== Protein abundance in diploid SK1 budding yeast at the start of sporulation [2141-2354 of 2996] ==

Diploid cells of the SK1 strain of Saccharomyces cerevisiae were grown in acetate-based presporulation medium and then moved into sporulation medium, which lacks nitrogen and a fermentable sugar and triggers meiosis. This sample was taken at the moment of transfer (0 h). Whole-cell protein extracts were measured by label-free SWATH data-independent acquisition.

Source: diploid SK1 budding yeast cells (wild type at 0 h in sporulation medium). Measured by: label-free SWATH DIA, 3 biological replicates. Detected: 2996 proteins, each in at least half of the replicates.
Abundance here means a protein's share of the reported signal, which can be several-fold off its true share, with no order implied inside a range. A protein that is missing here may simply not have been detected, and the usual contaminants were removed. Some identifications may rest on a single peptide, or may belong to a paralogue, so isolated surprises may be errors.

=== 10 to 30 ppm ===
gene or accession	accession	protein
AAD4/AAD6/AAD10	Q07747	Probable aryl-alcohol dehydrogenase AAD4
ABZ1	P37254	Aminodeoxychorismate synthase
AIM6	Q07716	Altered inheritance of mitochondria protein 6
AKL1	P38080	Serine/threonine-protein kinase AKL1
APA2	P22108	Diadenosine 5',5'''-P1,P4-tetraphosphate phosphorylase 2
APS3	P47064	AP-3 complex subunit sigma
AST1	P35183	Protein AST1
ATG27	P46989	Autophagy-related protein 27
ATG7	P38862	Ubiquitin-like modifier-activating enzyme ATG7
ATP10	P18496	Mitochondrial ATPase complex subunit ATP10
BEM2	P39960	GTPase-activating protein BEM2/IPL2
BMS1	Q08965	Ribosome biogenesis protein BMS1
BNA2	P47125	Indoleamine 2,3-dioxygenase
BUD20	Q08004	Bud site selection protein 20
c("YAL023C	c("YAL023C	
c("YBL007C	c("YBL007C	
c("YBL076C	c("YBL076C	
c("YBR077C	c("YBR077C	
c("YBR079C	c("YBR079C	
c("YBR247C	c("YBR247C	
c("YBR251W	c("YBR251W	
c("YDL058W	c("YDL058W	
c("YDL140C	c("YDL140C	
c("YDR171W	c("YDR171W	
c("YFR037C	c("YFR037C	
c("YGL172W	c("YGL172W	
c("YGR167W	c("YGR167W	
c("YGR245C	c("YGR245C	
c("YHR210C	c("YHR210C	
c("YKL129C	c("YKL129C	
c("YLL001W	c("YLL001W	
c("YLR097C	c("YLR097C	
c("YLR237W	c("YLR237W	
c("YLR275W	c("YLR275W	
c("YLR300W	c("YLR300W	
c("YML100W	c("YML100W	
c("YOR126C	c("YOR126C	
c("YOR198C	c("YOR198C	
c("YPL125W	c("YPL125W	
CAF40	P53829	Protein CAF40
CCA1	P21269	CCA tRNA nucleotidyltransferase, mitochondrial
CDC34	P14682	Ubiquitin-conjugating enzyme E2-34 kDa
CHO1	P08456	CDP-diacylglycerol--serine O-phosphatidyltransferase
CHO2	P05374	Phosphatidylethanolamine N-methyltransferase
CHZ1	P40019	Histone H2A.Z-specific chaperone CHZ1
CLB1	P24868	G2/mitotic-specific cyclin-1
COA1	P40452	Cytochrome c oxidase assembly factor 1
COA4	Q05809	Cytochrome oxidase assembly factor 4
CRG1	P38892	Probable S-adenosylmethionine-dependent methyltransferase CRG1
CSE1	P33307	Importin alpha re-exporter
CSS2	P43600	Secreted protein CSS2
DAD3	P69850	DASH complex subunit DAD3
DAL2	P25335	Allantoicase
DAP1	Q12091	Damage response protein 1
DBP9	Q06218	ATP-dependent RNA helicase DBP9
DCD1	P06773	Deoxycytidylate deaminase
DCP1	Q12517	mRNA-decapping enzyme subunit 1
DIC1	Q06143	Mitochondrial dicarboxylate transporter
DTR1	P38125	Dityrosine transporter 1
EMC4	P53073	ER membrane protein complex subunit 4
EMC5	P40540	ER membrane protein complex subunit 5
EMP70	P32802	Transmembrane 9 superfamily member 1
ERG25	P53045	C-4 methylsterol oxidase ERG25
ERG29	P40207	Ergosterol biosynthesis protein 29
ERP3	Q12403	Protein ERP3
ERV1	P27882	Mitochondrial FAD-linked sulfhydryl oxidase ERV1
EUG1	P32474	Protein disulfide-isomerase EUG1
FMS1	P50264	Polyamine oxidase FMS1
FRE1	P32791	Ferric/cupric reductase transmembrane component 1
FRM2	P37261	nitroreductase FRM2
FUB1	P25659	Silencing boundary-establishment protein FUB1
GET2	P40056	Golgi to ER traffic protein 2
GET4	Q12125	Golgi to ER traffic protein 4
GIM4	P40005	Prefoldin subunit 2
GRX4	P32642	Monothiol glutaredoxin-4
GUP1	P53154	Membrane-bound O-acyltransferase GUP1
HEM4	P06174	Uroporphyrinogen-III synthase
HIF1	Q12373	HAT1-interacting factor 1
HXT6/HXT3/HXT4/…	P39003	High-affinity hexose transporter HXT6
IDP3	P53982	Isocitrate dehydrogenase [NADP]
IMO32	P53219	Probable alcohol acetyltransferase
IMP4	P53941	U3 small nucleolar ribonucleoprotein protein IMP4
INO80	P53115	Chromatin-remodeling ATPase INO80
ISC10	P32645	Meiosis-specific protein ISC10
ISW1	P38144	ISWI chromatin-remodeling complex ATPase ISW1
IVY1	Q04934	Protein IVY1
IXR1	P33417	Intrastrand cross-link recognition protein
KEL1	P38853	Kelch repeat-containing protein 1
KEL3	Q08979	Kelch repeat-containing protein 3
KHA1	P40309	K(+)/H(+) antiporter 1
LAM4	P38800	Membrane-anchored lipid-binding protein LAM4
LCP5	P40079	U3 small nucleolar ribonucleoprotein protein LCP5
LDO45	P40218	Lipid droplet organization protein LDO45
MCM1	P11746	Pheromone receptor transcription factor
MCM2	P29469	DNA replication licensing factor MCM2
MET13	P53128	Methylenetetrahydrofolate reductase 2
MET7	Q08645	Folylpolyglutamate synthase
MHO1	P47085	MEMO1 family protein MHO1
MNN1	P39106	Alpha-1,3-mannosyltransferase MNN1
MOG1	P47123	Nuclear import protein MOG1
MPP10	P47083	U3 small nucleolar RNA-associated protein MPP10
MRD1	Q06106	Multiple RNA-binding domain-containing protein 1
MRPL16	P38064	Large ribosomal subunit protein uL16m
MRPL25	P23369	Large ribosomal subunit protein mL59
MRPL32	P25348	Large ribosomal subunit protein bL32m
MSI1	P13712	Histone-binding protein MSI1
NAN1	Q02931	NET1-associated nuclear protein 1
NAT5	Q08689	N-alpha-acetyltransferase NAT5
NBP2	Q12163	NAP1-binding protein 2
NDC1	P32500	Nucleoporin NDC1
NEO1	P40527	Phospholipid-transporting ATPase NEO1
NMT1	P14743	Glycylpeptide N-tetradecanoyltransferase
NOB1	Q08444	20S-pre-rRNA D-site endonuclease NOB1
NOP15	P53927	Ribosome biogenesis protein 15
NPL4	P33755	Nuclear protein localization protein 4
NPY1	P53164	NAD-capped RNA hydrolase NPY1
NSA1	P53136	Ribosome biogenesis protein NSA1
NSA2	P40078	Ribosome biogenesis protein NSA2
OCT1	P35999	Mitochondrial intermediate peptidase
ODC2	Q99297	Mitochondrial 2-oxodicarboxylate carrier 2
OPI3	P05375	Phosphatidyl-N-methylethanolamine N-methyltransferase
OSH2	Q12451	Oxysterol-binding protein homolog 2
OXP1	P28273	5-oxoprolinase
PAM17	P36147	Presequence translocated-associated motor subunit PAM17, mitochondrial
PBN1	P25580	Protein PBN1
PDR15/PDR18/PDR5/…	Q04182	ATP-dependent permease PDR15
PDR5	P33302	Pleiotropic ABC efflux transporter of multiple drugs
PGA2	P53903	Processing of GAS1 and ALP protein 2
PGA3	Q12746	Plasma membrane-associated coenzyme Q6 reductase PGA3
PGD1	P40356	Mediator of RNA polymerase II transcription subunit 3
PHO4	P07270	Phosphate system positive regulatory protein PHO4
PIB1	Q06651	E3 ubiquitin-protein ligase PIB1
POP2	P39008	Poly(A) ribonuclease POP2
PRM4	Q12498	Pheromone-regulated membrane protein 4
PRO1	P32264	Glutamate 5-kinase
PSP2	P50109	Protein PSP2
PTC5	Q12511	[Pyruvate dehydrogenase [acetyl-transferring]]-phosphatase 1, mitochondrial
PTI1	P39927	Protein PTI1
PTM1	P32857	Membrane protein PTM1
PWP2	P25635	Periodic tryptophan protein 2
RAD51	P25454	DNA repair protein RAD51
RAI1	P53063	Decapping nuclease RAI1
REI1	P38344	Cytoplasmic 60S subunit biogenesis factor REI1
RET1	P22276	DNA-directed RNA polymerase III subunit RPC2
RHO5	P53879	GTP-binding protein RHO5
RNA15	P25299	mRNA 3'-end-processing protein RNA15
ROD1	Q02805	Protein ROD1
ROK1	P45818	ATP-dependent RNA helicase ROK1
RPF2	P36160	Ribosome biogenesis protein RPF2
RPL8B	P29453	Large ribosomal subunit protein eL8B
RPS9A	O13516	Small ribosomal subunit protein uS4A
RQC2	Q12532	Ribosome quality control complex subunit 2
RRP9	Q06506	Ribosomal RNA-processing protein 9
RRS1	Q08746	Regulator of ribosome biosynthesis
RSA3	Q05942	Ribosome assembly protein 3
RSC6	P25632	Chromatin structure-remodeling complex protein RSC6
RSR1	P13856	Ras-related protein RSR1
RTC6	O14464	Large ribosomal subunit protein bL36m
RTS1	P38903	Serine/threonine-protein phosphatase 2A 56 kDa regulatory subunit delta isoform
RTT10	Q08924	tRNA (34-2'-O)-methyltransferase regulator RTT10
RTT102	P53330	Regulator of Ty1 transposition protein 102
RTT103	Q05543	Regulator of Ty1 transposition protein 103
RTT106	P40161	Histone chaperone RTT106
SCC2	Q04002	Sister chromatid cohesion protein 2
SCM4	P32564	Protein SCM4
SCY1	P53009	Protein kinase-like protein SCY1
SHE4	P51534	SWI5-dependent HO expression protein 4
SHY1	P53266	Cytochrome oxidase assembly protein SHY1
SLM1	P40485	Phosphatidylinositol 4,5-bisphosphate-binding protein SLM1
SLM4	P38247	Protein SLM4
SMK1	P41808	Sporulation-specific mitogen-activated protein kinase SMK1
SMM1	P53720	tRNA-dihydrouridine(20) synthase [NAD(P)+]
SNO1	Q03144	Pyridoxal 5'-phosphate synthase subunit SNO1
SOF1	P33750	Protein SOF1
STE11	P23561	Serine/threonine-protein kinase STE11
SYH1	Q02875	SMY2 homolog 2
TAF4	P50105	Transcription initiation factor TFIID subunit 4
TCB1	Q12466	Tricalbin-1
TCD1	P38756	tRNA threonylcarbamoyladenosine dehydratase 1
TGL1	P34163	Sterol esterase TGL1
TGL3	P40308	Triacylglycerol lipase 3
TOM71	P38825	Protein TOM71
TPO3	Q06451	Polyamine transporter 3
TPT1	Q12272	tRNA 2'-phosphotransferase
TSC3	Q3E790	Serine palmitoyltransferase-regulating protein TSC3
TVP23	P38962	Golgi apparatus membrane protein TVP23
TYR1	P20049	Prephenate dehydrogenase [NADP(+)]
UBP10	P53874	Ubiquitin carboxyl-terminal hydrolase 10
UFD4	P33202	Ubiquitin fusion degradation protein 4
UMP1	P38293	Proteasome maturation factor UMP1
UTP15	Q04305	U3 small nucleolar RNA-associated protein 15
UTP7	P40055	U3 small nucleolar RNA-associated protein 7
UTP8	P53276	U3 small nucleolar RNA-associated protein 8
VID30	P53076	GID complex subunit 1
VPS24	P36095	Vacuolar protein-sorting-associated protein 24
VPS27	P40343	Vacuolar protein sorting-associated protein 27
VPS60	Q03390	Vacuolar protein-sorting-associated protein 60
VPS74	Q06385	Vacuolar protein sorting-associated protein 74
VTI1	Q04338	t-SNARE VTI1
YBR063C	P38083	Uncharacterized protein YBR063C
YCR087C-A	P37263	UPF0743 protein YCR087C-A
YDR286C	Q05530	Glutaredoxin-like protein YDR286C
YFR016C	P43597	Uncharacterized protein YFR016C
YFR018C	P43599	Uncharacterized protein YFR018C
YIL002W-A	Q3E7Z5	Uncharacterized protein YIL002W-A
YLR413W	Q06689	Cell membrane protein YLR413W
YLR419W	Q06698	Putative ATP-dependent RNA helicase YLR419W
YMR295C	Q03559	Uncharacterized protein YMR295C
YPK2	P18961	Serine/threonine-protein kinase YPK2/YKR2
YPL245W	Q12179	Uncharacterized protein YPL245W
YPS1	P32329	Aspartic proteinase 3
YPT32	P51996	GTP-binding protein YPT32/YPT11
YRO2	P38079	Protein YRO2
ZNG1	P53729	Zinc-regulated GTPase metalloprotein activator 1